Proteins in roots of pea genotype k-3358 grown without inoculation in non-sterile soil

Roots were taken from four-week-old plants of the pea (Pisum sativum) genotype k-3358, which gains little seed weight from inoculation with beneficial soil microbes. The plants grew in non-sterile soil without added rhizobia, mycorrhizal fungi or mineral nitrogen, and served as the uninoculated reference. Because the soil was not sterile, native rhizobia and fungi could still colonize the roots.

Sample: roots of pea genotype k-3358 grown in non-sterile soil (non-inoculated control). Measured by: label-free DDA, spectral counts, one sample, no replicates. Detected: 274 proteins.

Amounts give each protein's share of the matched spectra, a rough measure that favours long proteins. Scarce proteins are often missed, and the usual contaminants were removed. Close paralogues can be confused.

1. Sus1 – Sucrose synthase | 32000 ppm
2. KIW84_045821 – Lipoxygenase | 22000 ppm
3. KIW84_032937 – 5-methyltetrahydropteroyltriglutamate--homocysteine S-methyltransferase | 17000 ppm
4. KIW84_045830 – Lipoxygenase | 17000 ppm
5. KIW84_056669 – phosphoenolpyruvate carboxylase | 16000 ppm
6. O80405 – Leghemoglobin Lb120-1 | 13000 ppm
7. KIW84_031434 – phosphopyruvate hydratase | 12000 ppm
8. GAPC1 – Glyceraldehyde-3-phosphate dehydrogenase, cytosolic | 12000 ppm
9. KIW84_065960 – ATP synthase subunit beta | 11000 ppm
10. KIW84_044884 – Annexin | 10000 ppm
11. KIW84_052612 – Protein disulfide-isomerase | 10000 ppm
12. KIW84_070671 – Luminal-binding protein 4 | 9600 ppm
13. KIW84_054678 – Histidine kinase/HSP90-like ATPase domain-containing protein | 9200 ppm
14. KIW84_021950 – Fructose-bisphosphate aldolase | 8800 ppm
15. KIW84_031828 – Mediator of RNA polymerase II transcription subunit 37c | 8800 ppm
16. KIW84_010284 – Phosphoglycerate kinase | 8800 ppm
17. KIW84_053535 – Glutamine synthetase | 8800 ppm
18. APX1 – L-ascorbate peroxidase, cytosolic | 8400 ppm
19. O48668 – Leghemoglobin Lb5-10 | 8400 ppm
20. AS1 – Asparagine synthetase, nodule [glutamine-hydrolyzing] | 8100 ppm
21. KIW84_015779 – Actin | 7700 ppm
22. KIW84_057973 – fructokinase | 7300 ppm
23. KIW84_030845 – Leghemoglobin-1 | 7300 ppm
24. KIW84_033850 – 2,3-bisphosphoglycerate-independent phosphoglycerate mutase | 7300 ppm
25. KIW84_014095 – GH18 domain-containing protein | 7300 ppm
26. ATPA – ATP synthase subunit alpha, mitochondrial | 6900 ppm
27. O48665 – Leghemoglobin Lb120-29 | 6900 ppm
28. KIW84_072770 – NAD(P)H dehydrogenase (quinone) | 6500 ppm
29. KIW84_044650 – Bet v I/Major latex protein domain-containing protein | 6500 ppm
30. KIW84_076861 – V-type proton ATPase catalytic subunit A | 6500 ppm
31. KIW84_075768 – Histone H2B | 6500 ppm
32. KIW84_055775 – ADP/ATP translocase | 6500 ppm
33. KIW84_043710 – aldehyde dehydrogenase (NAD(+)) | 6500 ppm
34. KIW84_024347 – Lipoxygenase | 6100 ppm
35. Q06931 – ABA-responsive protein ABR17 | 5800 ppm
36. Q40977 – Monodehydroascorbate reductase | 5800 ppm
37. KIW84_035858 – 6-phosphogluconate dehydrogenase, decarboxylating | 5800 ppm
38. SAMS-2 – S-adenosylmethionine synthase | 5400 ppm
39. KIW84_053353 – Carbonic anhydrase | 5400 ppm
40. KIW84_063608 – Malate dehydrogenase | 5400 ppm
41. Q9XG89 – 14-3-3 domain-containing protein | 5400 ppm
42. KIW84_021447 – UTP--glucose-1-phosphate uridylyltransferase | 5000 ppm
43. KIW84_050533 – Phenylcoumaran benzylic ether reductase Betv6 | 5000 ppm
44. KIW84_014619 – Peroxidase | 5000 ppm
45. KIW84_065976 – Fructose-bisphosphate aldolase | 5000 ppm
46. KIW84_071837 – Tubulin alpha chain | 5000 ppm
47. PsOPR5 – 12-oxophytodienoate reductase 11 | 5000 ppm
48. P62788 – Histone H4 | 5000 ppm
49. KIW84_040484 – Plasma membrane ATPase | 5000 ppm
50. KIW84_065008 – Elongation factor 1-alpha | 5000 ppm
51. KIW84_074055 – Peptidyl-prolyl cis-trans isomerase | 5000 ppm
52. KIW84_044187 – Malate dehydrogenase | 5000 ppm
53. KIW84_057850 – Triose-phosphate isomerase | 4600 ppm
54. POR1 – Outer plastidial membrane protein porin | 4600 ppm
55. KIW84_041659 – malate dehydrogenase | 4600 ppm
56. KIW84_052966 – Adenosylhomocysteinase | 4600 ppm
57. KIW84_076434 – transketolase | 4600 ppm
58. KIW84_013648 – RNA helicase | 4200 ppm
59. KIW84_015908 – Elongation factor 1-gamma | 4200 ppm
60. KIW84_036279 – Transaldolase | 4200 ppm
61. KIW84_061735 – Succinate--CoA ligase | 4200 ppm
62. KIW84_024571 – Peroxidase | 4200 ppm
63. KIW84_074695 – Patellin-3 | 4200 ppm
64. TUBB1 – Tubulin beta-1 chain | 4200 ppm
65. KIW84_042540 – Peroxidase | 4200 ppm
66. KIW84_061963 – Adenosine kinase | 3800 ppm
67. KIW84_066255 – Vacuolar proton pump subunit B | 3800 ppm
68. IFR – Isoflavone reductase | 3800 ppm
69. KIW84_064624 – Chaperonin CPN60-2, mitochondrial | 3800 ppm
70. GS3A – Glutamine synthetase root isozyme A | 3800 ppm
71. KIW84_015571 – NAD(P)H dehydrogenase (quinone) | 3800 ppm
72. KIW84_062169 – Fructose-bisphosphate aldolase | 3800 ppm
73. THI1 – Thiamine thiazole synthase, chloroplastic | 3800 ppm
74. NDPK1 – Nucleoside diphosphate kinase 1 | 3500 ppm
75. KIW84_046431 – Cysteine synthase | 3500 ppm
76. P52914 – Nucleoside-triphosphatase | 3500 ppm
77. P68427 – Histone H3.2 | 3500 ppm
78. PGM1 – Phosphoglucomutase, cytoplasmic | 3500 ppm
79. Lox1:Ps:1 – Lipoxygenase | 3500 ppm
80. KIW84_070386 – Aldehyde dehydrogenase 1 | 3500 ppm
81. KIW84_021451 – Isocitrate dehydrogenase | 3100 ppm
82. KIW84_044611 – Bet v I/Major latex protein domain-containing protein | 3100 ppm
83. KIW84_061902 – 60S ribosomal protein L4 | 3100 ppm
84. KIW84_074150 – NADP-dependent oxidoreductase domain-containing protein | 3100 ppm
85. KIW84_075354 – Peroxidase | 3100 ppm
86. GER1 – Rhicadhesin receptor | 3100 ppm
87. KIW84_034697 – mitochondrial processing peptidase | 3100 ppm
88. KIW84_042023 – argininosuccinate synthase | 3100 ppm
89. NLEC1 – Nodule lectin | 3100 ppm
90. KIW84_040262 – Cytosol aminopeptidase domain-containing protein | 3100 ppm
91. KIW84_066599 – Uncharacterized protein | 3100 ppm
92. KIW84_070154 – aspartate-semialdehyde dehydrogenase | 3100 ppm
93. KIW84_057354 – Aconitate hydratase | 3100 ppm
94. KIW84_063245 – Sieve element occlusion | 3100 ppm
95. KIW84_056181 – Protein component of the small (40S) ribosomal subunit | 3100 ppm
96. KIW84_021041 – 40S ribosomal protein S4 | 2700 ppm
97. KIW84_063434 – 40S ribosomal protein S3-3 | 2700 ppm
98. KIW84_014625 – Peroxidase | 2700 ppm
99. KIW84_061329 – Pre-tRNA nuclear export protein | 2700 ppm
100. KIW84_014353 – Disease resistance response protein Pi49 | 2700 ppm
101. KIW84_044616 – Bet v I/Major latex protein domain-containing protein | 2700 ppm
102. KIW84_051690 – 14-3-3 domain-containing protein | 2700 ppm
103. KIW84_030843 – Leghemoglobin-1 | 2700 ppm
104. KIW84_065891 – D-3-phosphoglycerate dehydrogenase | 2700 ppm
105. KIW84_060072 – Endoplasmin homolog | 2700 ppm
106. KIW84_014433 – ATP citrate synthase | 2700 ppm
107. KIW84_034799 – Pectinesterase | 2700 ppm
108. KIW84_061277 – Small ribosomal subunit protein uS5 | 2700 ppm
109. KIW84_066406 – Chalcone-flavonone isomerase family protein | 2700 ppm
110. KIW84_042018 – adenylate kinase | 2300 ppm
111. KIW84_070826 – 40S ribosomal protein S10-3 | 2300 ppm
112. Q41011 – Elongation factor 1-alpha | 2300 ppm
113. KIW84_046331 – Phytocyanin domain-containing protein | 2300 ppm
114. KIW84_071912 – Adenosylhomocysteinase | 2300 ppm
115. KIW84_014330 – Proteinase B | 2300 ppm
116. KIW84_010205 – Nitrile-specifier protein 5 | 2300 ppm
117. KIW84_058313 – Phospholipase D | 2300 ppm
118. KIW84_043896 – Uncharacterized protein | 2300 ppm
119. KIW84_042585 – Uncharacterized protein | 2300 ppm
120. KIW84_050911 – 60S acidic ribosomal protein P0 | 2300 ppm
121. KIW84_060753 – Aspartate aminotransferase | 2300 ppm
122. KIW84_061046 – glutamate synthase (NADH) | 2300 ppm
123. KIW84_035897 – Pyruvate dehydrogenase E1 component subunit beta | 2300 ppm
124. KIW84_052530 – Basic blue protein | 2300 ppm
125. KIW84_011940 – Mitochondrial porin | 2300 ppm
126. KIW84_030721 – Aspartic proteinase | 2300 ppm
127. KIW84_020321 – dihydrolipoyllysine-residue succinyltransferase | 2300 ppm
128. KIW84_075698 – UspA domain-containing protein | 2300 ppm
129. KIW84_061976 – Cell division control protein 48 E | 2300 ppm
130. KIW84_021667 – Peroxidase | 2300 ppm
131. KIW84_055426 – glutathione transferase | 2300 ppm
132. KIW84_052968 – Serine hydroxymethyltransferase | 2300 ppm
133. KIW84_011122 – Glutaredoxin-dependent peroxiredoxin | 2300 ppm
134. KIW84_034786 – Pectinesterase | 2300 ppm
135. KIW84_050993 – GTP-binding nuclear protein | 2300 ppm
136. KIW84_021437 – Glutathione S-transferase | 2300 ppm
137. KIW84_011020 – 40S ribosomal protein S7 | 2300 ppm
138. KIW84_040318 – Translation elongation factor EF1B beta/delta subunit guanine nucleotide exchange domain-containing protein | 2300 ppm
139. KIW84_057374 – Peroxidase | 1900 ppm
140. KIW84_014233 – Plasma membrane-associated cation-binding protein 1 | 1900 ppm
141. KIW84_014612 – Peroxidase | 1900 ppm
142. KIW84_052090 – 60S ribosomal protein L6 | 1900 ppm
143. KIW84_051073 – Uncharacterized protein | 1900 ppm
144. KIW84_020638 – Translation elongation factor EF1B beta/delta subunit guanine nucleotide exchange domain-containing protein | 1900 ppm
145. KIW84_013565 – Proteasome subunit alpha type | 1900 ppm
146. KIW84_030830 – S-adenosylmethionine synthase | 1900 ppm
147. KIW84_014886 – Lactoylglutathione lyase | 1900 ppm
148. KIW84_031837 – 26S proteasome regulatory subunit 4 A | 1900 ppm
149. KIW84_070133 – Guanine nucleotide-binding protein subunit beta | 1900 ppm
150. KIW84_043797 – Pyruvate dehydrogenase E1 component subunit alpha | 1900 ppm
151. KIW84_053492 – peptide-methionine (S)-S-oxide reductase | 1900 ppm
152. RPL9 – Large ribosomal subunit protein uL6 | 1900 ppm
153. KIW84_060362 – Cysteine proteinase rd21a | 1900 ppm
154. KIW84_023188 – Small ribosomal subunit protein uS2 | 1900 ppm
155. KIW84_052836 – Glyceraldehyde-3-phosphate dehydrogenase | 1900 ppm
156. KIW84_074274 – RRM domain-containing protein | 1900 ppm
157. KIW84_011729 – Alpha-1,4 glucan phosphorylase | 1900 ppm
158. KIW84_074328 – NAD(P)H dehydrogenase (quinone) | 1900 ppm
159. KIW84_010293 – Glyceraldehyde-3-phosphate dehydrogenase | 1900 ppm
160. KIW84_033143 – Mitochondrial phosphate carrier protein 3 | 1900 ppm
161. KIW84_040009 – Elongation factor 1-gamma | 1900 ppm
162. AS2 – Asparagine synthetase, root [glutamine-hydrolyzing] | 1900 ppm
163. KIW84_057827 – Histone H2A | 1900 ppm
164. KIW84_071369 – ATP synthase 24 kDa subunit, mitochondrial | 1900 ppm
165. PGAAIR – Ketol-acid reductoisomerase, chloroplastic | 1900 ppm
166. KIW84_073946 – Uncharacterized protein | 1900 ppm
167. KIW84_057505 – AB hydrolase-1 domain-containing protein | 1500 ppm
168. KIW84_051818 – Calnexin homolog | 1500 ppm
169. PIP2-2 – Aquaporin PIP2-7 | 1500 ppm
170. KIW84_035600 – 2-oxoglutarate dehydrogenase, mitochondrial | 1500 ppm
171. KIW84_024590 – Phenylcoumaran benzylic ether reductase Betv6 | 1500 ppm
172. KIW84_033644 – 60S ribosomal protein L8-3 | 1500 ppm
173. KIW84_012655 – Ribosomal 40S subunit protein S18A | 1500 ppm
174. KIW84_070615 – Biotin carboxylase | 1500 ppm
175. KIW84_031801 – Ras- protein RABE1a | 1500 ppm
176. KIW84_051242 – Aminopeptidase | 1500 ppm
177. KIW84_073431 – Pyruvate kinase | 1500 ppm
178. KIW84_057210 – Ribosomal protein | 1500 ppm
179. KIW84_020078 – NADP-dependent oxidoreductase domain-containing protein | 1500 ppm
180. KIW84_021576 – CBS domain-containing protein cbsx3 | 1500 ppm
181. KIW84_045817 – Lipoxygenase | 1500 ppm
182. KIW84_057702 – Protein disulfide-isomerase | 1500 ppm
183. KIW84_021777 – E1 ubiquitin-activating enzyme | 1500 ppm
184. KIW84_070459 – Malic enzyme | 1500 ppm
185. KIW84_045638 – alanine transaminase | 1500 ppm
186. KIW84_063692 – Protein SIEVE ELEMENT OCCLUSION B | 1500 ppm
187. KIW84_044928 – ADP/ATP translocase | 1500 ppm
188. KIW84_050769 – Aspartate aminotransferase | 1500 ppm
189. KIW84_065681 – 40S ribosomal protein S15a-1 | 1500 ppm
190. KIW84_045635 – pectinesterase | 1500 ppm
191. P08926 – RuBisCO large subunit-binding protein subunit alpha, chloroplastic | 1500 ppm
192. KIW84_063536 – FAD-binding PCMH-type domain-containing protein | 1500 ppm
193. KIW84_015806 – TATA-binding protein | 1500 ppm
194. KIW84_045811 – Acetyltransferase component of pyruvate dehydrogenase complex | 1500 ppm
195. Q03467 – Glucan endo-1,3-beta-glucosidase | 1500 ppm
196. KIW84_033999 – Peroxidase | 1500 ppm
197. KIW84_021276 – Globin domain-containing protein | 1500 ppm
198. Q9SAZ1 – Leghemoglobin Lb120-8 | 1500 ppm
199. KIW84_064258 – Uncharacterized protein | 1500 ppm
200. KIW84_045978 – Malectin-like domain-containing protein | 1500 ppm
201. KIW84_066408 – Chalcone-flavonone isomerase family protein | 1500 ppm
202. PIP20-2 – Kunitz-type trypsin inhibitor-like 2 protein | 1500 ppm
203. KIW84_015069 – 40S ribosomal protein S14 | 1500 ppm
204. KIW84_060807 – Cytochrome b-c1 complex subunit 7 | 1500 ppm
205. KIW84_071598 – Cupin type-1 domain-containing protein | 1500 ppm
206. KIW84_022231 – Phospho-2-dehydro-3-deoxyheptonate aldolase | 1500 ppm
207. KIW84_021066 – Clathrin heavy chain | 1500 ppm
208. KIW84_036069 – UDP-glucose 6-dehydrogenase | 1500 ppm
209. KIW84_063214 – Methylenetetrahydrofolate reductase | 1500 ppm
210. KIW84_054222 – Peroxidase | 1500 ppm
211. KIW84_025556 – 12-oxophytodienoate reductase 2 | 1200 ppm
212. KIW84_072990 – 40S ribosomal protein S6 | 1200 ppm
213. KIW84_057614 – 14-3-3 domain-containing protein | 1200 ppm
214. KIW84_070199 – 40S ribosomal protein S16 | 1200 ppm
215. KIW84_034001 – Peroxidase | 1200 ppm
216. KIW84_071829 – Uncharacterized protein | 1200 ppm
217. KIW84_074232 – Nascent polypeptide-associated complex subunit beta | 1200 ppm
218. KIW84_057372 – Histone H2A | 1200 ppm
219. KIW84_066217 – Proteasome subunit alpha type | 1200 ppm
220. KIW84_064444 – protein disulfide-isomerase | 1200 ppm
221. KIW84_015602 – SCP domain-containing protein | 1200 ppm
222. KIW84_062138 – Pyruvate kinase | 1200 ppm
223. KIW84_034017 – diaminopimelate epimerase | 1200 ppm
224. KIW84_045998 – Stem 28 kDa glycoprotein | 1200 ppm
225. KIW84_040171 – lactoylglutathione lyase | 1200 ppm
226. KIW84_036285 – Isocitrate lyase | 1200 ppm
227. KIW84_031438 – Glutaredoxin-dependent peroxiredoxin | 1200 ppm
228. KIW84_025253 – Calcium-binding protein cml13 | 1200 ppm
229. KIW84_011944 – Hypersensitive-induced response protein-like protein 2 | 1200 ppm
230. TUBA1 – Tubulin alpha-1 chain | 1200 ppm
231. KIW84_010680 – Enoyl reductase (ER) domain-containing protein | 1200 ppm
232. lox1:Ps:7 – Lipoxygenase | 1200 ppm
233. KIW84_033587 – Cysteine synthase | 1200 ppm
234. KIW84_041098 – Dienelactone hydrolase domain-containing protein | 1200 ppm
235. KIW84_073470 – Secoisolariciresinol dehydrogenase-like | 1200 ppm
236. KIW84_035566 – 70-kilodalton heat shock protein | 1200 ppm
237. KIW84_058040 – fructokinase | 1200 ppm
238. KIW84_031938 – 60S ribosomal protein L23A | 1200 ppm
239. KIW84_010327 – Succinate-semialdehyde dehydrogenase | 1200 ppm
240. P30164 – Actin-1 | 1200 ppm
241. KIW84_011252 – Caffeoyl-CoA O-methyltransferase | 1200 ppm
242. HSP70 – Stromal 70 kDa heat shock-related protein, chloroplastic | 1200 ppm
243. KIW84_014321 – Acyl-CoA dehydrogenase ibr3 | 1200 ppm
244. KIW84_073245 – caffeoyl-CoA O-methyltransferase | 1200 ppm
245. PU1 – Polyubiquitin | 1200 ppm
246. P08927 – RuBisCO large subunit-binding protein subunit beta, chloroplastic | 1200 ppm
247. KIW84_073074 – Phospholipase A1 | 1200 ppm
248. KIW84_010695 – phosphopyruvate hydratase | 1200 ppm
249. LPD – Dihydrolipoyl dehydrogenase, mitochondrial | 1200 ppm
250. KIW84_070796 – Reticulon-like protein | 1200 ppm
251. KIW84_033144 – V-type proton ATPase subunit C | 1200 ppm
252. KIW84_074759 – 40S ribosomal protein S20-2 | 1200 ppm
253. KIW84_050505 – 26S proteasome regulatory subunit S10B B | 1200 ppm
254. KIW84_065864 – arginase | 1200 ppm
255. UPTG – Probable UDP-arabinopyranose mutase 1 | 1200 ppm
256. KIW84_070820 – monodehydroascorbate reductase (NADH) | 1200 ppm
257. KIW84_014983 – Glutamine synthetase | 1200 ppm
258. KIW84_050016 – chitinase | 1200 ppm
259. KIW84_025396 – V-type proton ATPase subunit E1 | 1200 ppm
260. KIW84_022274 – Annexin | 1200 ppm
261. KIW84_040333 – ATP synthase subunit gamma, mitochondrial | 1200 ppm
262. KIW84_034237 – CCT-beta | 1200 ppm
263. KIW84_054515 – Peptidyl-prolyl cis-trans isomerase | 1200 ppm
264. KIW84_046206 – Enoyl reductase (ER) domain-containing protein | 1200 ppm
265. KIW84_024632 – Succinate dehydrogenase [ubiquinone] flavoprotein subunit, mitochondrial | 1200 ppm
266. TCTP – Translationally-controlled tumor protein homolog | 1200 ppm
267. KIW84_020585 – dihydropyrimidinase | 1200 ppm
268. KIW84_025163 – Acyl-coenzyme A oxidase | 1200 ppm
269. SAMS1 – S-adenosylmethionine synthase 1 | 1200 ppm
270. KIW84_073253 – Polyadenylate-binding protein | 1200 ppm
271. pip2-1 – Aquaporin PIP2-7 | 1200 ppm
272. KIW84_031092 – Ribosomal protein S5 | 1200 ppm
273. P13239 – Disease resistance response protein Pi176 | 1200 ppm
274. KIW84_057178 – Uncharacterized protein | 1200 ppm

Sucrose synthase, lipoxygenases, methionine synthase and glycolytic enzymes lead the list, a profile typical of legume roots. Several leghemoglobins, nodule asparagine synthetase and glutamine synthetase rank high, so nodules formed by native soil rhizobia were part of the sample.